OJ1369_G08.10-1 (20 kDa chaperonin, chloroplast) in Oryza sativa [A0A0P0VQC6]

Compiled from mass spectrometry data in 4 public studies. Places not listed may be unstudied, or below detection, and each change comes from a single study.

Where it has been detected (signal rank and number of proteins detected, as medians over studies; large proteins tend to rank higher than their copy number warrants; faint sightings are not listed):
cultured cells | #620 of 1900 (1 study)
seed | #2400 of 6000 (1 study)
leaf | #3000 of 7700 (2 studies, 2100 to 3800)
seedling | #2200 of 4200 (1 study)

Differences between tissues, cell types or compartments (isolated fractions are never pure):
Oryza sativa; seed vs leaf: 1.7x higher (n=3)